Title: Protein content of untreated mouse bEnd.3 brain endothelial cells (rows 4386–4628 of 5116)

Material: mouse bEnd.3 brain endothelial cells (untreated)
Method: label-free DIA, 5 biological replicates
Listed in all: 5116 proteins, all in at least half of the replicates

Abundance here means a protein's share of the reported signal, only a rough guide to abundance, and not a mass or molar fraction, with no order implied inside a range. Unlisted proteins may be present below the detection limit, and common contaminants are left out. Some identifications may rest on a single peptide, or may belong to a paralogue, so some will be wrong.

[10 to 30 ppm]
Protein AATF (Aatf) [Q9JKX4]
Phospholipid-transporting ATPase ABCA1 (Abca1) [P41233]
Phospholipid-transporting ATPase ABCA3 (Abca3) [Q8R420]
Acyl-CoA dehydrogenase family member 11 (Acad11) [Q80XL6]
Long-chain-fatty-acid--CoA ligase 1 (Acsl1) [P41216]
Actin filament-associated protein 1 (Afap1) [Q80YS6]
Aryl hydrocarbon receptor (Ahr) [P30561]
1,5-anhydro-D-fructose reductase (Akr1e2) [Q9DCT1]
Chitobiosyldiphosphodolichol beta-mannosyltransferase (Alg1) [Q921Q3]
Alkaline phosphatase, tissue-nonspecific isozyme (Alpl) [P09242]
Serine/threonine-protein phosphatase 6 regulatory ankyrin repeat subunit A (Ankrd28) [Q505D1]
Armadillo repeat-containing X-linked protein 1 (Armcx1) [Q9CX83]
Ankyrin repeat and SOCS box protein 6 (Asb6) [Q91ZU1]
Cysteine protease ATG4A (Atg4a) [Q8C9S8]
Phospholipid-transporting ATPase IH (Atp11a) [P98197]
Beta-1,4-glucuronyltransferase 1 (B4gat1) [Q8BWP8]
Biogenesis of lysosome-related organelles complex 1 subunit 3 (Bloc1s3) [Q5U5M8]
Biorientation of chromosomes in cell division protein 1 (Bod1) [Q5SQY2]
BolA-like protein 3 (Bola3) [Q8CEI1]
BLOC-1-related complex subunit 6 (Borcs6) [Q9D6W8]
Caspase-12 (Casp12) [O08736]
Coiled-coil domain-containing protein 86 (Ccdc86) [Q9JJ89]
G1/S-specific cyclin-D3 (Ccnd3) [P30282]
Cyclin-D1-binding protein 1 (Ccndbp1) [Q3TVC7]
Cyclin-L1 (Ccnl1) [Q52KE7]
Cyclin-dependent kinase 12 (Cdk12) [Q14AX6]
Cyclin-dependent kinase 4 inhibitor B (Cdkn2b) [P55271]
Chromatin target of PRMT1 protein (Chtop) [Q9CY57]
Cytoskeleton-associated protein 2 (Ckap2) [Q3V1H1]
Cyclin-dependent kinases regulatory subunit 2 (Cks2) [P56390]
Chloride channel CLIC-like protein 1 (Clcc1) [Q99LI2]
Protein CMSS1 (Cmss1) [Q9CZT6]
CKLF-like MARVEL transmembrane domain-containing protein 3 (Cmtm3) [Q99LJ5]
Metal transporter CNNM3 (Cnnm3) [Q32NY4]
Cystatin-C (Cst3) [P21460]
Cytoplasmic tRNA 2-thiolation protein 1 (Ctu1) [Q99J10]
Ubiquitin carboxyl-terminal hydrolase CYLD (Cyld) [Q80TQ2]
D-2-hydroxyglutarate dehydrogenase, mitochondrial (D2hgdh) [Q8CIM3]
DALR anticodon-binding domain-containing protein 3 (Dalrd3) [Q6PJN8]
Deoxycytidine kinase (Dck) [P43346]
Probable ATP-dependent RNA helicase DDX41 (Ddx41) [Q91VN6]
Probable ATP-dependent RNA helicase DDX49 (Ddx49) [Q4FZF3]
ATP-dependent RNA helicase DDX51 (Ddx51) [Q6P9R1]
ATP-dependent RNA helicase DDX55 (Ddx55) [Q6ZPL9]
Diacylglycerol O-acyltransferase 1 (Dgat1) [Q9Z2A7]
Diacylglycerol kinase eta (Dgkh) [D3YXJ0]
7-dehydrocholesterol reductase (Dhcr7) [O88455]
Probable ATP-dependent RNA helicase DHX40 (Dhx40) [Q6PE54]
Diablo IAP-binding mitochondrial protein (Diablo) [Q9JIQ3]
Dimethyladenosine transferase (Dimt1) [Q9D0D4]
Docking protein 1 (Dok1) [P97465]
Protein DOP1B (Dop1b) [Q3UHQ6]
Egl nine homolog 1 (Egln1) [Q91YE3]
Eukaryotic translation initiation factor 4E-binding protein 2 (Eif4ebp2) [P70445]
Eukaryotic translation initiation factor 4E transporter (Eif4enif1) [Q9EST3]
3'-5' exoribonuclease 1 (Eri1) [Q7TMF2]
Protein phosphatase EYA3 (Eya3) [P97480]
Fibulin-1 (Fbln1) [Q08879]
F-box/LRR-repeat protein 15 (Fbxl15) [Q91W61]
Four and a half LIM domains protein 1 (Fhl1) [P97447]
Vascular endothelial growth factor receptor 1 (Flt1) [P35969]
Follistatin (Fst) [P47931]
Frizzled-6 (Fzd6) [Q61089]
Transcriptional repressor p66-beta (Gatad2b) [Q8VHR5]
Guanylate-binding protein 2 (Gbp2) [Q9Z0E6]
DNA replication complex GINS protein PSF3 (Gins3) [Q9CY94]
Golgi-associated plant pathogenesis-related protein 1 (Glipr2) [Q9CYL5]
Glutamine synthetase (Glul) [P15105]
GMP reductase 1 (Gmpr) [Q9DCZ1]
Guanine nucleotide-binding protein-like 3 (Gnl3) [Q8CI11]
Dihydroxyacetone phosphate acyltransferase (Gnpat) [P98192]
Golgi phosphoprotein 3-like (Golph3l) [Q8R088]
Glycerol-3-phosphate acyltransferase 1, mitochondrial (Gpam) [Q61586]
G patch domain-containing protein 11 (Gpatch11) [Q3UFS4]
GRB2-related adapter protein (Grap) [Q9CX99]
G protein-coupled receptor kinase 5 (Grk5) [Q8VEB1]
General transcription factor IIH subunit 4 (Gtf2h4) [O70422]
Interferon-induced very large GTPase 1 (Gvin1) [Q80SU7]
Probable helicase with zinc finger domain (Helz) [Q6DFV5]
HIRA-interacting protein 3 (Hirip3) [Q8BLH7]
High mobility group nucleosome-binding domain-containing protein 3 (Hmgn3) [Q9DCB1]
Heat shock 70 kDa protein 4L (Hspa4l) [P48722]
Islet cell autoantigen 1 (Ica1) [P97411]
DNA-binding protein inhibitor ID-1 (Id1) [P20067]
Interferon-induced helicase C domain-containing protein 1 (Ifih1) [Q8R5F7]
Insulin-like growth factor 2 (Igf2) [P09535]
Protein Red (Ik) [Q9Z1M8]
Interleukin-6 receptor subunit beta (Il6st) [Q00560]
SOSS complex subunit C (Inip) [Q3TXT3]
Inositol polyphosphate 5-phosphatase K (Inpp5k) [Q8C5L6]
Integrator complex subunit 12 (Ints12) [Q9D168]
Integrator complex subunit 15 (Ints15) [Q8BGA7]
Importin-13 (Ipo13) [Q8K0C1]
E3 ubiquitin-protein ligase Itchy (Itch) [Q8C863]
Inositol 1,4,5-trisphosphate receptor-interacting protein (Itprip) [Q3TNL8]
Junction-mediating and -regulatory protein (Jmy) [Q9QXM1]
ER lumen protein-retaining receptor 1 (Kdelr1) [Q99JH8]
Kinesin-like protein KIF2C (Kif2c) [Q922S8]
Kinesin-like protein KIF3B (Kif3b) [Q61771]
L-lactate dehydrogenase B chain (Ldhb) [P16125]
Leukocyte receptor cluster member 8 homolog (Leng8) [Q8CBY3]
Octanoyl-[acyl-carrier-protein]:protein N-octanoyltransferase LIPT2, mitochondrial (Lipt2) [Q9D009]
LIX1-like protein (Lix1l) [Q8BQ89]
Lon protease homolog 2, peroxisomal (Lonp2) [Q9DBN5]
Low-density lipoprotein receptor-related protein 5 (Lrp5) [Q91VN0]
Leucine-rich repeat-containing protein 20 (Lrrc20) [Q8CI70]
Leucine-rich repeat-containing protein 41 (Lrrc41) [Q8K1C9]
Volume-regulated anion channel subunit LRRC8A (Lrrc8a) [Q80WG5]
Lysophospholipase-like protein 1 (Lyplal1) [Q3UFF7]
MAD2L1-binding protein (Mad2l1bp) [Q9DCX1]
Target of rapamycin complex 2 subunit MAPKAP1 (Mapkap1) [Q8BKH7]
MAP/microtubule affinity-regulating kinase 3 (Mark3) [Q03141]
Methionine--tRNA ligase, mitochondrial (Mars2) [Q499X9]
MARVEL domain-containing protein 1 (Marveld1) [Q7TQJ1]
Microtubule-associated serine/threonine-protein kinase 4 (Mast4) [Q811L6]
Mediator of RNA polymerase II transcription subunit 1 (Med1) [Q925J9]
7SK snRNA methylphosphate capping enzyme (Mepce) [Q8K3A9]
Mitochondrial intermediate peptidase (Mipep) [A6H611]
Mortality factor 4-like protein 2 (Morf4l2) [Q9R0Q4]
Motile sperm domain-containing protein 1 (Mospd1) [Q8VEL0]
Multiple PDZ domain protein (Mpdz) [Q8VBX6]
Myosin phosphatase Rho-interacting protein (Mprip) [P97434]
E3 ubiquitin-protein ligase MYCBP2 (Mycbp2) [Q7TPH6]
NGFI-A-binding protein 2 (Nab2) [Q61127]
SOSS complex subunit B1 (Nabp2) [Q8R2Y9]
Nucleus accumbens-associated protein 1 (Nacc1) [Q7TSZ8]
Arylamine N-acetyltransferase 2 (Nat2) [P50295]
Neuron navigator 1 (Nav1) [Q8CH77]
Nucleoporin NDC1 (Ndc1) [Q8VCB1]
NADH dehydrogenase [ubiquinone] 1 alpha subcomplex subunit 6 (Ndufa6) [Q9CQZ5]
NADH dehydrogenase [ubiquinone] 1 alpha subcomplex subunit 7 (Ndufa7) [Q9Z1P6]
Protein arginine methyltransferase NDUFAF7, mitochondrial (Ndufaf7) [Q9CWG8]
NFATC2-interacting protein (Nfatc2ip) [O09130]
NHS-like protein 1 (Nhsl1) [Q8CAF4]
Protein Niban 1 (Niban1) [Q3UW53]
Nucleoside diphosphate kinase homolog 7 (Nme7) [Q9QXL8]
Metalloendopeptidase OMA1, mitochondrial (Oma1) [Q9D8H7]
Optineurin (Optn) [Q8K3K8]
Origin recognition complex subunit 2 (Orc2) [Q60862]
Origin recognition complex subunit 3 (Orc3) [Q9JK30]
Origin recognition complex subunit 5 (Orc5) [Q9WUV0]
Esterase OVCA2 (Ovca2) [Q9D7E3]
3-oxoacyl-[acyl-carrier-protein] synthase, mitochondrial (Oxsm) [Q9D404]
P2X purinoceptor 4 (P2rx4) [Q9JJX6]
Prolyl 3-hydroxylase 3 (P3h3) [Q8CG70]
Pantothenate kinase 2, mitochondrial (Pank2) [Q7M753]
Protocadherin gamma-A4 (Pcdhga4) [Q91XY4]
PDZ and LIM domain protein 2 (Pdlim2) [Q8R1G6]
Peroxisomal membrane protein PEX13 (Pex13) [Q9D0K1]
Peroxisomal targeting signal 1 receptor (Pex5) [O09012]
Peroxisomal ATPase PEX6 (Pex6) [Q99LC9]
Phosphatase and actin regulator 4 (Phactr4) [Q501J7]
PHD finger-like domain-containing protein 5A (Phf5a) [P83870]
5-phosphohydroxy-L-lysine phospho-lyase (Phykpl) [Q8R1K4]
Phosphatidylinositol 4-kinase type 2-alpha (Pi4k2a) [Q2TBE6]
Phosphatidylinositol 4-kinase beta (Pi4kb) [Q8BKC8]
Phosphatidylinositol 4,5-bisphosphate 3-kinase catalytic subunit beta isoform (Pik3cb) [Q8BTI9]
Type 1 phosphatidylinositol 4,5-bisphosphate 4-phosphatase (Pip4p1) [Q3TWL2]
Lysosomal phospholipase A and acyltransferase (Pla2g15) [Q8VEB4]
Urokinase-type plasminogen activator (Plau) [P06869]
Pleckstrin homology domain-containing family F member 2 (Plekhf2) [Q91WB4]
Phosphomevalonate kinase (Pmvk) [Q9D1G2]
DNA-directed RNA polymerase III subunit RPC6 (Polr3f) [Q921X6]
Nuclear envelope pore membrane protein POM 121 (Pom121) [Q8K3Z9]
Protein kinase C alpha type (Prkca) [P20444]
Protein kinase C beta type (Prkcb) [P68404]
Protein kinase C iota type (Prkci) [Q62074]
Proline-rich protein 12 (Prr12) [E9PYL2]
Presenilin-1 (Psen1) [P49769]
Pumilio homolog 1 (Pum1) [Q80U78]
Peroxisomal membrane protein 4 (Pxmp4) [Q9JJW0]
UPF0489 protein C5orf22 homolog (Q8BGC1)
Ras-related protein Rab-3A (Rab3a) [P63011]
Ran-binding protein 6 (Ranbp6) [Q8BIV3]
RING finger and CHY zinc finger domain-containing protein 1 (Rchy1) [Q9CR50]
Retinol dehydrogenase 14 (Rdh14) [Q9ERI6]
RAB6A-GEF complex partner protein 2 (Rgp1) [Q8BHT7]
Telomere-associated protein RIF1 (Rif1) [Q6PR54]
E3 ubiquitin-protein ligase RNF135 (Rnf135) [Q9CWS1]
Protein XRP2 (Rp2) [Q9EPK2]
Ribonuclease P protein subunit p38 (Rpp38) [Q80UU2]
Ribosomal RNA processing protein 1 homolog A (Rrp1) [P56183]
Replication termination factor 2 (Rtf2) [Q99K95]
Serine--tRNA ligase, mitochondrial (Sars2) [Q9JJL8]
Protein SCO1 homolog, mitochondrial (Sco1) [Q5SUC9]
Protein SCO2 homolog, mitochondrial (Sco2) [Q8VCL2]
P-selectin (Selp) [Q01102]
Serine hydroxymethyltransferase, cytosolic (Shmt1) [P50431]
Monocarboxylate transporter 1 (Slc16a1) [P53986]
Kidney mitochondrial carrier protein 1 (Slc25a30) [Q9CR58]
Nucleotide sugar transporter SLC35D1 (Slc35d1) [A2AKQ0]
Solute carrier family 35 member E1 (Slc35e1) [Q8CD26]
Nonsense-mediated mRNA decay factor SMG9 (Smg9) [Q9DB90]
Acid sphingomyelinase-like phosphodiesterase 3b (Smpdl3b) [P58242]
Sorting nexin-14 (Snx14) [Q8BHY8]
Sorting nexin-24 (Snx24) [Q9CRB0]
Sorting nexin-8 (Snx8) [Q8CFD4]
Spermatogenesis-associated protein 13 (Spata13) [Q5DU57]
Single-stranded DNA-binding protein 3 (Ssbp3) [Q9D032]
Stromal interaction molecule 2 (Stim2) [P83093]
Nesprin-1 (Syne1) [Q6ZWR6]
E3 ubiquitin-protein ligase synoviolin (Syvn1) [Q9DBY1]
SUZ RNA-binding domain-containing (Szrd1) [Q6NXN1]
TGF-beta-activated kinase 1 and MAP3K7-binding protein 2 (Tab2) [Q99K90]
Transducin beta-like protein 3 (Tbl3) [Q8C4J7]
Transcription elongation factor, mitochondrial (Tefm) [Q5SSK3]
Angiopoietin-1 receptor (Tek) [Q02858]
Telomere length regulation protein TEL2 homolog (Telo2) [Q9DC40]
THAP domain-containing protein 11 (Thap11) [Q9JJD0]
Mitochondrial import inner membrane translocase subunit Tim10 B (Timm10b) [Q9WV96]
TLE family member 5 (Tle5) [P63002]
Translation machinery-associated protein 16 (Tma16) [Q9CR02]
Complex I assembly factor TMEM126B, mitochondrial (Tmem126b) [Q9D1R1]
Transmembrane protein 176B (Tmem176b) [Q9R1Q6]
Transmembrane protein 209 (Tmem209) [Q8BRG8]
Transmembrane protein 41B (Tmem41b) [Q8K1A5]
Transmembrane protein 47 (Tmem47) [Q9JJG6]
Mechanosensitive cation channel TMEM63B (Tmem63b) [Q3TWI9]
Tumor necrosis factor receptor superfamily member 26 (Tnfrsf26) [P83626]
Target of EGR1 protein 1 (Toe1) [Q9D2E2]
Taperin (Tprn) [A2AI08]
TNF receptor-associated factor 6 (Traf6) [P70196]
Translocating chain-associated membrane protein 2 (Tram2) [Q924Z5]
tRNA (guanine(10)-N(2))-methyltransferase TRMT11 (Trmt11) [Q9CWH5]
Tetraspanin-18 (Tspan18) [Q80WR1]
Tetraspanin-7 (Tspan7) [Q62283]
Thiosulfate sulfurtransferase (Tst) [P52196]
Terminal uridylyltransferase 4 (Tut4) [B2RX14]
UDP-N-acetylhexosamine pyrophosphorylase (Uap1) [Q91YN5]
Serine/threonine-protein kinase ULK1 (Ulk1) [O70405]
Serine/threonine-protein kinase ULK3 (Ulk3) [Q3U3Q1]
Protein unc-93 homolog B1 (Unc93b1) [Q8VCW4]
UDP-glucuronic acid decarboxylase 1 (Uxs1) [Q91XL3]
Vascular cell adhesion protein 1 (Vcam1) [P29533]
von Hippel-Lindau disease tumor suppressor (Vhl) [P40338]
Vacuolar protein sorting-associated protein 37A (Vps37a) [Q8CHS8]
Vacuolar protein sorting-associated protein 41 homolog (Vps41) [Q5KU39]
WD repeat-containing protein 81 (Wdr81) [Q5ND34]
Pre-mRNA-splicing regulator WTAP (Wtap) [Q9ER69]
Protein yippee-like 5 (Ypel5) [P62700]
Zinc fingers and homeoboxes protein 3 (Zhx3) [Q8C0Q2]
Zinc finger protein 148 (Znf148) [Q61624]
Protein zwilch homolog (Zwilch) [Q8R060]